== Chaetomium thermophilum CTHT_0034580 (MoaB/Mog domain-containing protein) [G0S6E0] ==

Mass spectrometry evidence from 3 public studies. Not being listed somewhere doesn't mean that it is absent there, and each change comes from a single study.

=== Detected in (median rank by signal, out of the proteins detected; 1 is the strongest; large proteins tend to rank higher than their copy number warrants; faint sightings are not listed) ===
mycelium: rank 1400 of 3700 (1 study)
cultured cells: rank 2800 of 5000 (1 study)

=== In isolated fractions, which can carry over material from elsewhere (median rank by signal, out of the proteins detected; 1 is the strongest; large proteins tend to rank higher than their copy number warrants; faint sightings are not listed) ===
cultured cells, high-molecular-weight SEC fractions: rank 440 of 3000 (1 study)